**GSTM1 (Glutathione S-transferase Mu 1), Macaca fascicularis**

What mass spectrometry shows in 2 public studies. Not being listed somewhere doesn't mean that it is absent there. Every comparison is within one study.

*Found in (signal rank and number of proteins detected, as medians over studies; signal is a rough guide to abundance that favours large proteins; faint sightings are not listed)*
* spinal cord | #1600 of 5200 (1 study)
* sperm | #900 of 1500 (1 study)
* cerebral cortex | #2700 of 5300 (1 study)